== petA, Cytochrome f, Vitis vinifera [Q0ZJ07] ==

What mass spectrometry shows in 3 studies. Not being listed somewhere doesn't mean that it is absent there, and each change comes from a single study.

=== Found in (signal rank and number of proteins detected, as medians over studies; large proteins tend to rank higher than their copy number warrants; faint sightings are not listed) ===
- leaf (Vitis vinifera with Grapevine red blotch virus)  rank 40 of 3000 (1 study)
- leaf  rank 43 of 2900 (1 study)
- young leaf  rank 41 of 2400 (1 study)
- young leaf (Vitis vinifera with Grapevine red blotch virus)  rank 41 of 2400 (1 study)
- leaf petiole (Vitis vinifera with Grapevine red blotch virus)  rank 180 of 4000 (1 study)
- leaf petiole  rank 180 of 3900 (1 study)
- berry mesocarp  rank 220 of 1400 (1 study)
- berry skin  rank 340 of 1000 (1 study)
- berry skin (Vitis vinifera with Vitis berlandieri with Vitis riparia)  rank 450 of 1000 (1 study)
- berry skin (Vitis vinifera with Vitis labrusca)  rank 430 of 820 (1 study)